Mitochondrial disaggregase (CLPB) in Homo sapiens (entries 1 to 250 of 750)

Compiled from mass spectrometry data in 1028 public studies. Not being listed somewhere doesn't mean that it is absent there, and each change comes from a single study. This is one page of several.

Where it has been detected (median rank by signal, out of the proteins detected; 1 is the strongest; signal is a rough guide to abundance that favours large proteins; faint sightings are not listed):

- skin-derived mast cells — rank 200 of 4100 (1 study)
- epithelial cells — rank 280 of 2900 (1 study)
- LS174T cells — rank 470 of 6000 (1 study)
- Flp-In T-REx 293 cells — rank 890 of 8300 (1 study)
- germinal vesicle oocytes — rank 770 of 6000 (1 study)
- prostate tumor orthograft (Homo sapiens with Mus musculus) — rank 580 of 3000 (1 study)
- hepatic stellate cells — rank 880 of 6400 (1 study)
- 293T cells (Homo sapiens with Severe acute respiratory syndrome coronavirus 2) — rank 960 of 7600 (1 study)
- OMM2.3 cells — rank 640 of 3300 (1 study)
- LS1034 cells — rank 1000 of 7900 (1 study)
- bladder cancer cell lines — rank 810 of 4900 (1 study)
- N/TERT-1 keratinocytes — rank 1000 of 6900 (1 study)
- type 2 skeletal muscle fibers — rank 540 of 1900 (1 study)
- BT-20 cells — rank 1200 of 8100 (1 study)
- prostate cancer cells — rank 1100 of 7100 (3 studies, 290 to 1400)
- trophoblast stem cells — rank 970 of 5200 (2 studies, 520 to 1400)
- EBC-1 cells — rank 1100 of 7100 (1 study)
- PEO1 cells — rank 1100 of 6300 (1 study)
- 2-cell embryo — rank 1100 of 6100 (1 study)
- liver sinusoidal endothelial cells — rank 1100 of 6800 (1 study)
- proximal tubular epithelial cells — rank 1100 of 6400 (1 study)
- OV231 cells — rank 1200 of 7200 (1 study)
- SK-MEL-28 cells — rank 1500 of 11000 (1 study)
- cultured cancer cells — rank 1300 of 8300 (1 study)
- 293T cells — rank 1100 of 5400 (2 studies, 930 to 1200)
- HBLAK cells — rank 710 of 2400 (1 study)
- Hs 578T cells — rank 1100 of 5800 (1 study)
- ME-1 cells — rank 1100 of 5800 (1 study)
- lymphoma cell lines — rank 1400 of 9100 (1 study)
- KBM-7 cells — rank 1300 of 7500 (1 study)
- RH36 cells — rank 950 of 4300 (1 study)
- head and neck squamous cell carcinoma tumor — rank 1400 of 9200 (1 study)
- 1321N1 cells — rank 1500 of 11000 (1 study)
- U1 cells (Homo sapiens with Human immunodeficiency virus 1) — rank 1200 of 6400 (1 study)
- RKO cells — rank 1100 of 5600 (8 studies, middle half 940 to 1600)
- HMC3 cells — rank 1400 of 8100 (2 studies, 1300 to 1400)
- TT cells — rank 1400 of 8100 (1 study)
- prefrontal cortex — rank 1400 of 8500 (1 study)
- iPSC-derived cardioids — rank 1000 of 4600 (1 study)
- OCI-AML2 cells — rank 1100 of 5200 (2 studies, 1000 to 1200)
- Huh7 cells (Homo sapiens with Severe acute respiratory syndrome coronavirus 2) — rank 1200 of 5900 (2 studies, 1100 to 1200)
- OE19 cells — rank 880 of 3200 (1 study)
- VM-Cub-1 cells — rank 760 of 2400 (1 study)
- valve interstitial cells — rank 1400 of 7600 (1 study)
- iPSC-derived cortical neurons — rank 1100 of 4600 (1 study)
- iPSC-derived microglia — rank 1300 of 6500 (3 studies, 910 to 1600)
- kidney tubulointerstitium — rank 1300 of 6800 (1 study)
- MCF7 and T47D cells — rank 1400 of 7400 (1 study)
- NALM-6 cells — rank 1500 of 8100 (1 study)
- pancreatic neuroendocrine neoplasm — rank 1400 of 7000 (1 study)
- SU.86.86 cells — rank 1500 of 7900 (1 study)
- CHME3 cells — rank 1000 of 3800 (1 study)
- PL-21 cells — rank 1300 of 5700 (1 study)
- SCaBER cells — rank 1200 of 5400 (1 study)
- SW1463 cells — rank 1500 of 8600 (1 study)
- HSMM-C3 cells — rank 1100 of 4100 (1 study)
- MNT-1 cells — rank 1300 of 5800 (2 studies, 1200 to 1400)
- perirhinal cortex — rank 1200 of 4900 (1 study)
- exocrine pancreas parenchyma — rank 1300 of 5900 (1 study)
- LNCaP AI cells — rank 1400 of 6700 (1 study)
- Huh7 cells (Homo sapiens with SARS coronavirus) — rank 1400 of 6500 (1 study)
- SK-MEL-2 cells — rank 1400 of 6600 (1 study)
- prostate cancer organoids — rank 1500 of 7100 (1 study)
- NB1 cells — rank 1600 of 8300 (2 studies, 780 to 2400)
- MM6 cells — rank 1400 of 5900 (1 study)
- KYSE-270 cells — rank 1600 of 8300 (1 study)
- cervical squamous cell carcinoma cells — rank 1400 of 6300 (1 study)
- A1847 cells — rank 1200 of 4400 (1 study)
- Caco-2 cells (Homo sapiens with Severe acute respiratory syndrome coronavirus 2) — rank 1300 of 5100 (4 studies, 940 to 1700)
- bone marrow plasma cells — rank 1300 of 4900 (2 studies, 760 to 1800)
- blastocyst — rank 1400 of 5800 (1 study)
- HPNE cells — rank 1300 of 4900 (1 study)
- fibroblasts (Homo sapiens with Human betaherpesvirus 5) — rank 1500 of 6900 (1 study)
- type 1 skeletal muscle fibers — rank 790 of 1900 (1 study)
- HEK293T cells — rank 1300 of 5300 (45 studies, middle half 1100 to 1700)
- U937 cells — rank 1400 of 5800 (5 studies, 1100 to 1800)
- occipital artery — rank 1200 of 4200 (1 study)
- LNCaP cells — rank 1300 of 5000 (8 studies, middle half 1000 to 1700)
- HLE-B3 cells — rank 1300 of 4600 (1 study)
- LS180 cells — rank 2000 of 11000 (1 study)
- heart left ventricle — rank 1600 of 6800 (2 studies, 910 to 2200)
- NCI-H292 cells — rank 1500 of 6000 (1 study)
- Mono-Mac-6 cells — rank 1500 of 6000 (1 study)
- gastric cancer cell lines — rank 1700 of 7500 (1 study)
- SNU-C5 cells (Homo sapiens with Escherichia coli) — rank 1800 of 9100 (1 study)
- RC-K8 cells — rank 1700 of 7800 (1 study)
- OVCAR-8 cells — rank 1500 of 6000 (3 studies, 1400 to 1600)
- WM239A cells — rank 1600 of 7200 (1 study)
- glioblastoma cells — rank 1500 of 6400 (5 studies, 1100 to 3700)
- UT-7 cells — rank 1500 of 5900 (1 study)
- Panc-1 cells — rank 1600 of 6600 (5 studies, 1000 to 2300)
- iPSC-derived neural cells — rank 1800 of 8300 (1 study)
- A549-hACE2 cells — rank 1600 of 6700 (1 study)
- A549 cells (Homo sapiens with Human adenovirus C serotype 5) — rank 1500 of 5600 (1 study)
- A549-hACE2 cells (Homo sapiens with Severe acute respiratory syndrome coronavirus 2) — rank 1600 of 6700 (1 study)
- HEK293A cells — rank 1300 of 4400 (1 study)
- SCC-25 cells — rank 1100 of 3300 (1 study)
- acute myeloid leukemia cells — rank 1300 of 4300 (1 study)
- HEL cells — rank 1500 of 5500 (1 study)
- MKL-1 cells (Homo sapiens with Merkel cell polyomavirus) — rank 1300 of 3900 (1 study)
- kidney cortex — rank 1400 of 4600 (2 studies, 1300 to 1500)
- 22Rv1 cells — rank 1500 of 5100 (8 studies, middle half 1200 to 1600)
- HaCaT cells (Homo sapiens with Human alphaherpesvirus 1) — rank 1600 of 5800 (1 study)
- OCI-AML5 cells — rank 1600 of 5900 (1 study)
- KG-1a cells — rank 1600 of 6000 (1 study)
- SK-N-BE(2) cells — rank 1700 of 6600 (2 studies, 1600 to 1800)
- SKM-1 cells — rank 1600 of 6000 (1 study)
- fibroblasts — rank 1700 of 7000 (4 studies, 1600 to 3500)
- SNU-C5 cells — rank 1800 of 8000 (1 study)
- MEL202 R625G-DEG cells — rank 1800 of 7900 (1 study)
- PSN1 cells — rank 2000 of 8900 (1 study)
- primary hepatocytes — rank 1500 of 5400 (2 studies, 1400 to 1600)
- kidney — rank 1300 of 4200 (4 studies, 510 to 1700)
- Huh7 cells — rank 1800 of 7400 (9 studies, middle half 1600 to 2100)
- kidney tubules — rank 1500 of 5000 (1 study)
- MEG-01 cells — rank 1800 of 7300 (2 studies, 1100 to 2400)
- synovial membrane — rank 1700 of 7000 (1 study)
- HCCLM3 cells — rank 1600 of 5800 (1 study)
- Jurkat cells — rank 1700 of 6200 (17 studies, middle half 1400 to 2000)
- HEK293 Flp-In cells — rank 1900 of 8400 (1 study)
- SiHa cells (Homo sapiens with Human papillomavirus type 16) — rank 1300 of 3900 (1 study)
- PLB-985 cells — rank 1600 of 5900 (1 study)
- RD cells — rank 1900 of 7700 (2 studies, 1300 to 2400)
- CA1 region of hippocampus — rank 1600 of 5300 (1 study)
- HEK293 cells — rank 1600 of 6000 (46 studies, middle half 1400 to 1900)
- 451Lu cells — rank 1300 of 4000 (1 study)
- ML-2 cells — rank 1600 of 5800 (1 study)
- HEL92.1.7 cells — rank 1600 of 5800 (1 study)
- BLM cells — rank 1900 of 7700 (1 study)
- LN-229 cells — rank 1200 of 2900 (1 study)
- MDA-MB-468 cells — rank 1700 of 6200 (4 studies, 1300 to 2700)
- embryoid bodies — rank 1800 of 7200 (1 study)
- T-REx-293 cells — rank 1800 of 7100 (2 studies, 1600 to 2100)
- BT-549 cells — rank 1800 of 7000 (3 studies, 1100 to 1900)
- THP-1 macrophages (Homo sapiens with Vaccinia virus) — rank 1900 of 7200 (1 study)
- HaCaT cells — rank 1800 of 7100 (4 studies, 1100 to 3000)
- SET-2 cells — rank 1700 of 5900 (1 study)
- SW480 cells — rank 1800 of 6700 (8 studies, middle half 1200 to 1900)
- SD-1 cells — rank 1700 of 5700 (1 study)
- right atrium — rank 1600 of 5200 (2 studies, 1200 to 2000)
- Ishikawa cells — rank 1600 of 5400 (2 studies, 1300 to 2000)
- EA.hy926 cells — rank 2000 of 7900 (2 studies, 1800 to 2100)
- SK-N-SH cells (Homo sapiens with Severe acute respiratory syndrome coronavirus 2) — rank 1500 of 4600 (1 study)
- renal proximal tubular epithelial cells — rank 1900 of 7500 (1 study)
- brain — rank 1600 of 5100 (3 studies, 1500 to 2400)
- kidney tubular epithelial cells — rank 2100 of 9200 (1 study)
- HL-60 cells — rank 1700 of 5700 (3 studies, 1500 to 1700)
- SaOS-2 cells — rank 1900 of 7000 (1 study)
- Caco-2 cells — rank 1600 of 5200 (5 studies, 1100 to 2500)
- A375 cells — rank 1700 of 6000 (13 studies, middle half 1300 to 2000)
- SH-SY5Y cells — rank 2000 of 7500 (12 studies, middle half 1400 to 2400)
- MCF-7 cells — rank 1600 of 4600 (28 studies, middle half 1400 to 1900)
- enteroids — rank 1800 of 6300 (1 study)
- renal proximal tubular epithelial cells (Homo sapiens with BK polyomavirus) — rank 2000 of 7500 (1 study)
- liver spheroids — rank 1800 of 5900 (1 study)
- NB4 cells — rank 1800 of 6000 (1 study)
- Huh7 cells (Homo sapiens with MERS coronavirus) — rank 1900 of 6900 (1 study)
- SK-N-SH cells — rank 1300 of 3300 (1 study)
- mesangial cells — rank 1900 of 6800 (1 study)
- CD4+ T cells — rank 2000 of 7700 (2 studies, 1100 to 3000)
- tumor — rank 1800 of 6200 (1 study)
- SW620 cells — rank 1900 of 6500 (5 studies, 1600 to 2600)
- anterior lens capsule — rank 1700 of 5500 (1 study)
- WaGa cells (Homo sapiens with Merkel cell polyomavirus) — rank 1500 of 4200 (1 study)
- temporal artery — rank 1500 of 4200 (1 study)
- OVCAR-3 cells — rank 2200 of 8700 (2 studies, 1600 to 2800)
- UPMD2 cells — rank 1300 of 3200 (1 study)
- UPMM3 cells — rank 1300 of 3200 (1 study)
- pancreatic stroma — rank 1700 of 5300 (1 study)
- A549-ACE2 cells — rank 1800 of 5700 (3 studies, 1200 to 2400)
- ABC-1 cells — rank 1400 of 3300 (1 study)
- peripheral blood AML blasts — rank 1700 of 5500 (1 study)
- Hep3B2.1-7 cells — rank 1900 of 6600 (1 study)
- luminal progenitor cells — rank 1800 of 5800 (1 study)
- HFFF-TERT fibroblasts (Homo sapiens with Human betaherpesvirus 5) — rank 2000 of 7000 (2 studies, 1700 to 2300)
- SK-N-BE(2) cells (Homo sapiens with Human alphaherpesvirus 3) — rank 1800 of 5600 (1 study)
- A549 cells (Homo sapiens with Simian adenovirus Y25 with Severe acute respiratory syndrome coronavirus 2) — rank 1900 of 6400 (1 study)
- AML cells — rank 1800 of 5800 (4 studies, 1600 to 2000)
- TEX cells — rank 2000 of 6800 (1 study)
- EGI-1 cells — rank 1800 of 5800 (1 study)
- GP2d cells — rank 1900 of 6200 (1 study)
- MV4-11 cells — rank 1900 of 6300 (6 studies, 1600 to 2000)
- BT12 cells — rank 1200 of 2400 (1 study)
- H441 cells — rank 2100 of 7600 (3 studies, 1800 to 2800)
- 1BR3-hTERT cells — rank 2100 of 7400 (1 study)
- granulosa cells — rank 1500 of 4000 (4 studies, 710 to 2000)
- MOLM-13 cells — rank 1700 of 4800 (4 studies, 1400 to 2100)
- Flp-In 293 cells — rank 2100 of 7700 (1 study)
- left ventricle — rank 1700 of 5000 (5 studies, 1700 to 2600)
- SF188 cells — rank 1300 of 2800 (1 study)
- SNU-423 cells — rank 2000 of 6600 (1 study)
- KMS-34 cells — rank 1700 of 4700 (1 study)
- EOL-1 cells — rank 1900 of 5900 (1 study)
- SW1990 cells — rank 2000 of 7000 (1 study)
- KURAMOCHI cells — rank 1700 of 5100 (1 study)
- Huh1 cells — rank 1900 of 5900 (2 studies, 1700 to 2000)
- SIG-M5 cells — rank 1900 of 5800 (1 study)
- THP-1 cells (Homo sapiens with Semliki Forest virus) — rank 1700 of 4900 (1 study)
- U2OS cells — rank 2000 of 6400 (15 studies, middle half 1600 to 2100)
- SCC13 cells — rank 1600 of 4400 (1 study)
- 1411H cells — rank 1100 of 2100 (1 study)
- MD55A3 cells — rank 2200 of 7700 (1 study)
- NCM460 cells — rank 900 of 1300 (1 study)
- trophectoderm-like cells — rank 2300 of 8600 (1 study)
- PC-3 cells — rank 2000 of 6400 (9 studies, middle half 1900 to 2600)
- subcutaneous adipose tissue — rank 1700 of 4800 (2 studies, 340 to 3100)
- bone marrow reticulocytes — rank 1000 of 1700 (1 study)
- skeletal muscle fibers — rank 1200 of 2400 (2 studies, 790 to 1700)
- BT-474 cells — rank 1900 of 5800 (4 studies, 1500 to 3000)
- Calu-3 cells (Homo sapiens with Severe acute respiratory syndrome coronavirus 2) — rank 2100 of 7400 (3 studies, 1200 to 3500)
- glioma stem cells — rank 2100 of 7000 (3 studies, 970 to 2200)
- DKFZ-BT66 cells — rank 1900 of 5700 (1 study)
- OECM-1 cells — rank 2000 of 6700 (1 study)
- RS4;11 cells — rank 1900 of 5800 (1 study)
- microglia — rank 2100 of 7200 (1 study)
- KG-1 cells — rank 2000 of 6000 (1 study)
- astrocytes (Homo sapiens with Human immunodeficiency virus 1 with Severe acute respiratory syndrome coronavirus 2) — rank 1900 of 5600 (1 study)
- astrocytes — rank 1900 of 5600 (1 study)
- A549-ACE2 cells (Homo sapiens with Severe acute respiratory syndrome coronavirus 2) — rank 1900 of 5700 (3 studies, 1300 to 2400)
- urothelial cells (Homo sapiens with BK polyomavirus) — rank 2200 of 7500 (1 study)
- ERα-CALUX cells — rank 1700 of 4700 (1 study)
- LGG275 astrocytoma cells — rank 1800 of 5300 (1 study)
- monocyte-derived macrophages — rank 1800 of 5000 (8 studies, middle half 1600 to 2000)
- TIG-3 cells — rank 2100 of 6700 (1 study)
- astrocytes (Homo sapiens with Severe acute respiratory syndrome coronavirus 2) — rank 1900 of 5600 (1 study)
- AML blasts — rank 1900 of 5800 (2 studies, 1100 to 2800)
- tumor pericytes — rank 1900 of 5600 (1 study)
- iPSC-derived midbrain progenitor cells — rank 2100 of 6700 (1 study)
- H4 neuroglioma cells — rank 1500 of 3500 (1 study)
- LP-1 cells — rank 2300 of 8100 (1 study)
- KM12C cells — rank 2100 of 6800 (1 study)
- HT-29 cells — rank 2200 of 7100 (6 studies, 1000 to 3100)
- sensorimotor cortex — rank 1500 of 3200 (1 study)
- Calu-3 cells — rank 2200 of 7400 (2 studies, 940 to 3500)
- breast tumor — rank 1900 of 5700 (2 studies, 1900 to 2000)
- HEK293T cells (Homo sapiens with Severe acute respiratory syndrome coronavirus 2) — rank 1900 of 5200 (1 study)
- UM-UC-3 cells — rank 1700 of 4100 (2 studies, 1400 to 1900)
- OCI-AML3 cells — rank 1700 of 4300 (3 studies, 1400 to 2000)
- NCI-H1975 cells — rank 1900 of 5500 (2 studies, 1700 to 2100)
- frontal cortex — rank 1900 of 5500 (2 studies, 1500 to 2400)
- pancreatic cancer cells — rank 2100 of 6300 (3 studies, 950 to 2400)
- heart — rank 1700 of 4200 (3 studies, 1200 to 2800)
- MCF10A cells — rank 2000 of 6000 (8 studies, middle half 1800 to 2400)
- K562 cells — rank 2000 of 6000 (22 studies, middle half 1700 to 2300)
- HCT116 cells — rank 2000 of 5700 (29 studies, middle half 1700 to 2400)
- NCI-H23 cells — rank 2000 of 6100 (2 studies, 1700 to 2400)
- differentiated neurons — rank 1500 of 3200 (1 study)
- imBMEP-A cells — rank 1600 of 3500 (1 study)
- MM.1S cells — rank 2000 of 5600 (8 studies, middle half 1800 to 2300)
- HUVEC-CS cells — rank 2000 of 5900 (1 study)